Oryza sativa Non-lysosomal glucosylceramidase (OsJ_25789)

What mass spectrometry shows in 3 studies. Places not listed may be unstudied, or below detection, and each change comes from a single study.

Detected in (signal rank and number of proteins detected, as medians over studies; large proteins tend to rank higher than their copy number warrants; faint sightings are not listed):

leaf	rank 2800 of 7800 (3 studies, 2300 to 5400)
seed	rank 3600 of 6000 (1 study)

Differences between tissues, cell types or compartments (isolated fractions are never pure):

seed vs leaf — Oryza sativa — 2.1x lower (n=3)